FHL3, Four and a half LIM domains protein 3 in Homo sapiens [Q13643] (entries 1 to 269 of 539)

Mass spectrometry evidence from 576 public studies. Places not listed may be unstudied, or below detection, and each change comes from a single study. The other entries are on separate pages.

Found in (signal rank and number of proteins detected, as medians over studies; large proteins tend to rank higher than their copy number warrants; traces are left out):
  IMR-90 cells	no. 220 of 7500 (1 study)
  skeletal muscle fibers	no. 150 of 2200 (7 studies, 68 to 460)
  type 2 skeletal muscle fibers	no. 160 of 1900 (1 study)
  type 1 skeletal muscle fibers	no. 220 of 1900 (1 study)
  skeletal muscle	no. 260 of 2100 (17 studies, middle half 210 to 400)
  carotid artery	no. 300 of 2200 (1 study)
  glomeruli	no. 640 of 3800 (2 studies, 530 to 750)
  thoracic aorta	no. 860 of 6800 (1 study)
  soleus muscle	no. 760 of 4700 (2 studies, 500 to 1000)
  femoral artery	no. 710 of 3600 (1 study)
  cancer cell lines	no. 1100 of 7300 (1 study)
  infrarenal aorta	no. 640 of 2300 (1 study)
  aortic smooth muscle cells	no. 970 of 5300 (1 study)
  blood outgrowth endothelial cells	no. 1300 of 8300 (1 study)
  lentoid bodies	no. 1300 of 8700 (1 study)
  pancreatic stroma	no. 650 of 2000 (1 study)
  pancreatic tumor	no. 1100 of 5100 (4 studies, 800 to 1400)
  microglia	no. 1300 of 7200 (1 study)
  bone marrow mesenchymal stromal cells	no. 1100 of 4800 (2 studies, 870 to 1300)
  K562 cells	no. 1200 of 6100 (21 studies, middle half 860 to 1800)
  HFFF2 cells	no. 1300 of 6700 (1 study)
  KURAMOCHI cells	no. 1100 of 5100 (1 study)
  muscle-tendon tissue	no. 880 of 3000 (1 study)
  2-cell embryo	no. 1300 of 6100 (1 study)
  cardiac endothelial cells	no. 1500 of 8400 (1 study)
  dental pulp stem cells	no. 1100 of 4400 (1 study)
  cortex-derived Silk-Ovarioids	no. 400 of 580 (1 study)
  endothelial colony forming cells	no. 1500 of 8300 (1 study)
  H460 cells	no. 1400 of 6500 (1 study)
  carotid atherosclerotic plaque	no. 940 of 3000 (2 studies, 900 to 980)
  glomerulus	no. 730 of 1800 (5 studies, 600 to 800)
  germinal vesicle oocytes	no. 1400 of 6000 (1 study)
  MEG-01 cells	no. 1500 of 7300 (2 studies, 1300 to 1800)
  MD55A3 cells	no. 1700 of 7700 (1 study)
  SCC13 cells	no. 1300 of 4400 (1 study)
  MRC-5 cells	no. 1500 of 5900 (1 study)
  liver metastasis	no. 1700 of 7000 (1 study)
  MUTZ-3 cells	no. 1300 of 4200 (1 study)
  liver endothelial cells	no. 1900 of 8400 (1 study)
  iPSC-derived cardiomyocytes	no. 1700 of 6500 (3 studies, 1700 to 5700)
  pancreatic tumor stroma	no. 940 of 1900 (1 study)
  iPSC-derived myoblasts	no. 1600 of 5700 (1 study)
  HEL cells	no. 1600 of 5500 (1 study)
  intrahepatic cholangiocarcinoma cell lines	no. 1100 of 2700 (1 study)
  mesangial cells	no. 1800 of 6800 (1 study)
  LM3 cells	no. 1600 of 5300 (1 study)
  MRC-5 cells (Homo sapiens with Simian adenovirus Y25 with Severe acute respiratory syndrome coronavirus 2)	no. 1700 of 5900 (1 study)
  A2780 cells	no. 1700 of 6100 (4 studies, 1100 to 2600)
  aortic endothelial cells	no. 1700 of 6100 (2 studies, 1300 to 2200)
  HFF-1 cells (Homo sapiens with Monkeypox virus)	no. 1200 of 3000 (1 study)
  bone marrow mesenchymal progenitor cells	no. 1300 of 3500 (1 study)
  HK-2 cells (Homo sapiens with Severe acute respiratory syndrome coronavirus 2)	no. 1500 of 4300 (1 study)
  HEL92.1.7 cells	no. 1800 of 5800 (1 study)
  lung endothelial cells	no. 2100 of 8500 (1 study)
  LX-2 cells	no. 2000 of 7300 (2 studies, 1700 to 2300)
  UT-7 cells	no. 1800 of 5900 (1 study)
  kidney	no. 1600 of 4200 (2 studies, 1300 to 1800)
  hematopoietic stem cells	no. 1400 of 3500 (1 study)
  trophectoderm-like cells	no. 2200 of 8600 (1 study)
  mesenchymal stem cells	no. 1700 of 4800 (4 studies, 890 to 2600)
  AC16 cells (Homo sapiens with Severe acute respiratory syndrome coronavirus 2)	no. 1600 of 4400 (1 study)
  SNU-387 cells	no. 2000 of 6300 (2 studies, 1600 to 2400)
  mural thrombus	no. 1100 of 1700 (1 study)
  coronary artery endothelial cells	no. 1800 of 4800 (2 studies, 1500 to 2100)
  platelets	no. 1600 of 3800 (2 studies, 1300 to 1800)
  SK-N-SH cells (Homo sapiens with Severe acute respiratory syndrome coronavirus 2)	no. 1800 of 4600 (1 study)
  liver spheroids	no. 2000 of 5900 (1 study)
  DAOY cells	no. 2100 of 5900 (2 studies, 1700 to 2500)
  EA.hy926 cells	no. 2400 of 7900 (2 studies, 1900 to 2900)
  colon	no. 2100 of 5800 (2 studies, 1700 to 2400)
  SaOS-2 cells	no. 2000 of 5400 (2 studies, 1200 to 2800)
  lung	no. 2500 of 8800 (3 studies, 2300 to 5200)
  brain endothelial cells	no. 2500 of 8500 (1 study)
  KG-1 cells	no. 2100 of 6000 (1 study)
  U2OS cells	no. 2300 of 6700 (10 studies, middle half 1400 to 3600)
  H1792 cells	no. 1500 of 2900 (1 study)
  granulosa cells	no. 2100 of 5700 (1 study)
  LPS141 cells	no. 2300 of 6600 (1 study)
  metastatic pancreatic ductal adenocarcinoma tumor	no. 2400 of 7000 (1 study)
  limbal epithelial stem cells	no. 1800 of 4100 (1 study)
  olfactory neuroepithelial cells	no. 1500 of 2900 (1 study)
  mobilized peripheral blood CD34+ cells	no. 2600 of 8300 (1 study)
  gingival fibroblasts (Homo sapiens with Human alphaherpesvirus 1)	no. 2100 of 5200 (1 study)
  lung microvascular endothelial cells	no. 1900 of 4600 (1 study)
  OCI cells	no. 1500 of 2900 (1 study)
  kidney endothelial cells	no. 2700 of 8500 (1 study)
  SK-OV-3 cells	no. 1800 of 3900 (3 studies, 1100 to 2900)
  cardiac fibroblasts	no. 1800 of 3900 (1 study)
  leukemic stem/progenitor cells	no. 2600 of 7800 (1 study)
  ovarian tumor	no. 2500 of 7300 (3 studies, 2000 to 3700)
  skull bone marrow	no. 1900 of 4300 (1 study)
  synovial fibroblasts	no. 2300 of 6000 (1 study)
  HFF-1 cells	no. 2000 of 4700 (4 studies, 1400 to 2500)
  fibroblasts	no. 2400 of 6800 (5 studies, 1500 to 3000)
  HT-1080 cells	no. 2100 of 5000 (3 studies, 1100 to 3200)
  myotubes	no. 1400 of 2100 (1 study)
  valve interstitial cells	no. 2600 of 7600 (1 study)
  bone marrow mesenchymal stem cells	no. 2500 of 7100 (1 study)
  skin fibroblasts	no. 2000 of 4300 (6 studies, 740 to 2700)
  PLB-985 cells	no. 2300 of 5900 (1 study)
  KG-1a cells	no. 2300 of 6000 (1 study)
  HUVEC	no. 2600 of 7500 (4 studies, 2100 to 4200)
  1BR3-hTERT cells	no. 2600 of 7400 (1 study)
  TIG-3 cells	no. 2500 of 6700 (1 study)
  pericytes (Homo sapiens with Severe acute respiratory syndrome coronavirus 2)	no. 2500 of 6500 (1 study)
  melanoma cells	no. 2700 of 7400 (1 study)
  coronary artery smooth muscle cells	no. 1900 of 3600 (2 studies, 1800 to 2000)
  kidney tubules	no. 2200 of 5000 (1 study)
  U937 cells	no. 2400 of 5800 (5 studies, 1300 to 3100)
  astrocytes	no. 2200 of 4800 (2 studies, 1200 to 3200)
  dermal fibroblasts	no. 2400 of 5800 (7 studies, 1600 to 3600)
  ARPE-19 cells	no. 2600 of 6600 (2 studies, 1900 to 3200)
  Tig120 fibroblasts	no. 1900 of 3500 (1 study)
  head and neck squamous cell carcinoma tumor	no. 3100 of 9200 (1 study)
  brain microvascular endothelial cells	no. 2200 of 4900 (5 studies, 1500 to 3000)
  PANC-1 and stellate cell co-culture	no. 1500 of 2200 (1 study)
  SET-2 cells	no. 2500 of 5900 (1 study)
  PSN1 cells	no. 3100 of 8900 (1 study)
  foreskin fibroblasts	no. 2300 of 4900 (2 studies, 1600 to 3000)
  pericytes (Homo sapiens with Human immunodeficiency virus 1 with Severe acute respiratory syndrome coronavirus 2)	no. 2600 of 6500 (1 study)
  osteoblasts	no. 2700 of 7100 (1 study)
  lung tumor	no. 2600 of 6600 (3 studies, 2600 to 3100)
  BJ-5ta cells	no. 2600 of 6400 (1 study)
  feces (microbial community with Homo sapiens)	no. 1800 of 3000 (1 study)
  urinary bladder	no. 2200 of 4600 (1 study)
  NCH82 cells	no. 1700 of 2600 (1 study)
  LOUCY cells	no. 2000 of 3600 (1 study)
  umbilical vein endothelial cells	no. 2500 of 5600 (4 studies, 1000 to 3100)
  choroid plexus organoids	no. 2600 of 6300 (1 study)
  U1 cells (Homo sapiens with Human immunodeficiency virus 1)	no. 2700 of 6400 (1 study)
  bronchial epithelial cells	no. 2500 of 5500 (1 study)
  Hs 766T cells	no. 1800 of 2700 (1 study)
  imBMEP-A cells	no. 2000 of 3500 (1 study)
  cytotrophoblast progenitor cells	no. 1800 of 2900 (1 study)
  bronchial epithelial cells (Homo sapiens with Severe acute respiratory syndrome coronavirus 2)	no. 2500 of 5400 (1 study)
  iPSC-derived astrocytes	no. 2900 of 6900 (3 studies, 2300 to 4400)
  HFFF-TERT fibroblasts	no. 2900 of 6900 (2 studies, 2400 to 3400)
  renal proximal tubular epithelial cells (Homo sapiens with BK polyomavirus)	no. 2800 of 6400 (1 study)
  glioblastoma cells	no. 2900 of 7200 (3 studies, 2400 to 4500)
  tumor	no. 2700 of 6200 (1 study)
  OCI-AML5 cells	no. 2700 of 5900 (1 study)
  dermal lymphatic endothelial cells	no. 2400 of 4600 (1 study)
  Huh7 xenograft tumor (Homo sapiens with Mus musculus)	no. 2300 of 4400 (1 study)
  fibroblasts (Homo sapiens with Murine respirovirus)	no. 3000 of 7300 (1 study)
  blood neutrophils	no. 2300 of 4200 (4 studies, 1900 to 2500)
  renal proximal tubular epithelial cells	no. 2800 of 6400 (1 study)
  blood platelets	no. 1900 of 3000 (2 studies, 1100 to 2800)
  colorectal tumor	no. 2900 of 6600 (2 studies, 1900 to 3800)
  Ewing sarcoma xenograft tumors (Homo sapiens with Mus musculus)	no. 2600 of 5600 (1 study)
  HFFF-TERT fibroblasts (Homo sapiens with Vaccinia virus)	no. 2900 of 6900 (2 studies, 2500 to 3400)
  keratinocytes	no. 2300 of 4400 (2 studies, 2100 to 2600)
  pancreas	no. 2800 of 6400 (2 studies, 2000 to 3600)
  U251 cells	no. 2900 of 6500 (2 studies, 2200 to 3500)
  neural progenitor cells	no. 2900 of 6500 (2 studies, 2200 to 3600)
  NB4 cells	no. 2700 of 6000 (1 study)
  SW480 and SW620 cells	no. 2200 of 3700 (1 study)
  esophagus	no. 2700 of 5900 (2 studies, 2300 to 3200)
  HEK293 Flp-In cells	no. 3300 of 8400 (1 study)
  SUM159PT cells	no. 2600 of 5500 (3 studies, 2200 to 3000)
  blastocyst	no. 2700 of 5800 (1 study)
  embryonic stem cells	no. 3400 of 9000 (3 studies, 2100 to 4400)
  CD34+ hematopoietic stem/progenitor cells	no. 3000 of 7000 (1 study)
  Kasumi-1 cells	no. 2500 of 5000 (2 studies, 2400 to 2700)
  medulloblastoma tumor	no. 3300 of 8300 (1 study)
  NCI-H1650 cells	no. 2100 of 3300 (1 study)
  VL-17A cells	no. 2800 of 6100 (1 study)
  SKM-1 cells	no. 2800 of 6000 (1 study)
  induced pluripotent stem cells	no. 3200 of 7800 (11 studies, middle half 2600 to 4100)
  HPNE cells	no. 2600 of 4900 (1 study)
  A431 cells	no. 3200 of 7900 (3 studies, 2100 to 4200)
  cerebral organoids	no. 2900 of 6500 (2 studies, 2600 to 3300)
  CHME3 cells	no. 2300 of 3800 (1 study)
  acute myeloid leukemia cells	no. 2400 of 4300 (1 study)
  PL-21 cells	no. 2800 of 5700 (1 study)
  LP-1 cells	no. 3400 of 8100 (1 study)
  skin	no. 2400 of 4100 (4 studies, 870 to 3000)
  RPTEC/TERT1 cells	no. 2400 of 4000 (1 study)
  ME-1 cells	no. 2800 of 5800 (1 study)
  BLM cells	no. 3300 of 7700 (1 study)
  SK-MEL-147 cells	no. 3400 of 8000 (1 study)
  giant cell tumor of bone cells	no. 3200 of 7000 (1 study)
  low-density neutrophils	no. 2100 of 3100 (1 study)
  tumor pericytes	no. 2900 of 5600 (1 study)
  ECRF24 cells	no. 2200 of 3300 (1 study)
  A-498 cells	no. 3300 of 7400 (1 study)
  T-REx-293 cells	no. 3700 of 8900 (1 study)
  endothelial cells	no. 2600 of 4300 (1 study)
  bronchial epithelial cells (Homo sapiens with Severe acute respiratory syndrome-related coronavirus)	no. 2900 of 5400 (1 study)
  pericytes	no. 3200 of 6500 (1 study)
  AC16 cells	no. 3200 of 6500 (2 studies, 2600 to 3700)
  MDA-MB-231 cells	no. 2900 of 5400 (16 studies, middle half 2300 to 3100)
  RCC4 cells	no. 3100 of 6300 (1 study)
  Merkel cell carcinoma xenograft tumor (Homo sapiens with Mus musculus)	no. 4100 of 11000 (1 study)
  hTERT RPE-1 cells	no. 3500 of 7800 (2 studies, 3000 to 4000)
  iPSC-derived astrocytes (Homo sapiens with JC polyomavirus)	no. 3500 of 7600 (1 study)
  stem cell-derived islets	no. 2700 of 4700 (1 study)
  H9 embryonic stem cells	no. 2700 of 4600 (1 study)
  heart	no. 2600 of 4200 (1 study)
  kidney tubular epithelial cells	no. 3900 of 9200 (1 study)
  AML blasts	no. 3100 of 5800 (2 studies, 2700 to 3400)
  left ventricle	no. 3200 of 6200 (3 studies, 2000 to 3200)
  monocyte-derived macrophages	no. 3100 of 5800 (2 studies, 2600 to 3600)
  OCI-AML3 cells	no. 2900 of 5200 (2 studies, 2400 to 3400)
  breast	no. 3300 of 6600 (2 studies, 3100 to 3400)
  SNU-C5 cells (Homo sapiens with Escherichia coli)	no. 3900 of 9100 (1 study)
  Ishikawa cells	no. 2600 of 3900 (1 study)
  K029A cells	no. 3300 of 6600 (1 study)
  AGS cells	no. 3000 of 5300 (3 studies, 2900 to 3200)
  H441 cells	no. 3600 of 7700 (2 studies, 3400 to 3900)
  AML cells	no. 3400 of 6600 (1 study)
  HEK293T cells	no. 3500 of 7300 (13 studies, middle half 3300 to 4400)
  HFFF2 cells (Homo sapiens with Human betaherpesvirus 5)	no. 3400 of 6800 (1 study)
  Panc-1 cells	no. 3400 of 6600 (5 studies, 2100 to 4800)
  peripheral blood leukocytes	no. 2700 of 4100 (1 study)
  Hep3B2.1-7 cells	no. 3400 of 6600 (1 study)
  iPSC-derived midbrain dopaminergic neurons	no. 3500 of 6800 (2 studies, 3000 to 3900)
  exocrine pancreas parenchyma	no. 3200 of 5900 (1 study)
  osteosarcoma cells	no. 3600 of 7100 (1 study)
  endometrium	no. 2700 of 4000 (1 study)
  meibomian gland carcinoma cells	no. 2600 of 3800 (1 study)
  lymphoma cell lines	no. 4100 of 9100 (1 study)
  RKO cells	no. 3600 of 7100 (4 studies, 3300 to 4200)
  NCI-H1975 cells	no. 3800 of 7900 (1 study)
  skin organoid epidermis	no. 3600 of 7100 (1 study)
  neurons	no. 3300 of 5800 (1 study)
  pancreatic islets	no. 3600 of 6900 (1 study)
  SIG-M5 cells	no. 3300 of 5800 (1 study)
  exocrine pancreas	no. 3600 of 6700 (1 study)
  cardiac organoids	no. 3200 of 5200 (2 studies, 1800 to 4500)
  hESC-derived organoids	no. 3700 of 7200 (1 study)
  pluripotent stem cells	no. 3300 of 5600 (1 study)
  HaCaT cells	no. 4100 of 9000 (2 studies, 3300 to 5000)
  OVSAHO cells	no. 3100 of 5000 (1 study)
  SNU-C5 cells	no. 3900 of 8000 (1 study)
  Ewing sarcoma cells	no. 3800 of 7300 (1 study)
  293T cells (Homo sapiens with Severe acute respiratory syndrome coronavirus 2)	no. 3800 of 7600 (1 study)
  293T cells	no. 3800 of 7600 (1 study)
  EGI-1 cells	no. 3400 of 5800 (1 study)
  embryoid bodies	no. 3800 of 7200 (1 study)
  cholangiocytes	no. 3800 of 7500 (1 study)
  MDA-MB-468 cells	no. 3600 of 6700 (3 studies, 2100 to 4100)
  low-grade serous ovarian carcinoma cell lines	no. 3300 of 5500 (1 study)
  iPSC-derived midbrain progenitor cells	no. 3600 of 6700 (1 study)
  HEK293 cells	no. 3800 of 7100 (26 studies, middle half 2900 to 4500)
  THP-1 cells	no. 3500 of 6200 (4 studies, 620 to 3800)
  fibroblasts (Homo sapiens with human cytomegalovirus)	no. 3600 of 6600 (1 study)
  peripheral blood mononuclear cells	no. 3600 of 6300 (3 studies, 3200 to 3800)
  NT2-D1 cells	no. 3100 of 4800 (1 study)
  SNU-423 cells	no. 3700 of 6600 (1 study)
  pelvis bone marrow	no. 3400 of 5500 (1 study)
  hepatic stellate cells	no. 3600 of 6400 (1 study)
  Huh7 cells (Homo sapiens with Severe acute respiratory syndrome coronavirus 2)	no. 3500 of 5900 (2 studies, 2600 to 4400)
  SH-SY5Y cells	no. 4100 of 8000 (8 studies, middle half 3600 to 4900)
  Flp-In 293 cells	no. 4000 of 7700 (1 study)
  KGN cells	no. 3100 of 4600 (2 studies, 2900 to 3300)
  myocardium	no. 3500 of 6000 (1 study)
  SK-N-BE(2) cells	no. 3800 of 6800 (2 studies, 3700 to 3800)
  DLD-1 cells	no. 4400 of 9300 (2 studies, 4400 to 4500)
  medulloblastoma	no. 4000 of 7700 (2 studies, 3200 to 4800)
  A375 cells	no. 3700 of 6400 (6 studies, 2400 to 5200)
  NIH:OVCAR-3 cells	no. 3200 of 4900 (1 study)
  SW620 cells	no. 3900 of 7200 (2 studies, 3200 to 4600)
  MM1 cells	no. 3600 of 5900 (1 study)
  A673 cells	no. 3700 of 6300 (1 study)
  MOLM-13 cells	no. 3600 of 5800 (3 studies, 990 to 6500)
  HFFF-TERT fibroblasts (Homo sapiens with Human betaherpesvirus 5)	no. 3900 of 7000 (2 studies, 2600 to 5200)
  high-grade glioma	no. 3200 of 4600 (1 study)
  HCT116 cells	no. 3900 of 6800 (10 studies, middle half 3300 to 4800)
  NCI-H2030 cells	no. 4200 of 7900 (1 study)